== guaB (Inosine-5'-monophosphate dehydrogenase), Vibrio cholerae [Q9KTW3] ==

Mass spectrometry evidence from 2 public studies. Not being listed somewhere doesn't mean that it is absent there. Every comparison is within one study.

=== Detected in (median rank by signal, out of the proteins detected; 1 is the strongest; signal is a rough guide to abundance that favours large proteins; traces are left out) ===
cultured cells | rank 140 of 2200 (1 study)

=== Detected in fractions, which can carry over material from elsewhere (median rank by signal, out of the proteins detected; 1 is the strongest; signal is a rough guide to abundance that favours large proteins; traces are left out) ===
cultured cells, membranes | rank 160 of 1700 (1 study)

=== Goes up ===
luxO and hapR double knockout vs luxO knockout [Vibrio cholerae cells]: 1.4x (n=4)

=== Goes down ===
rpoN knockout vs wild type [Vibrio cholerae cells]: 1.4x (n=4)
luxO knockout vs wild type [Vibrio cholerae cells]: 1.5x (n=4)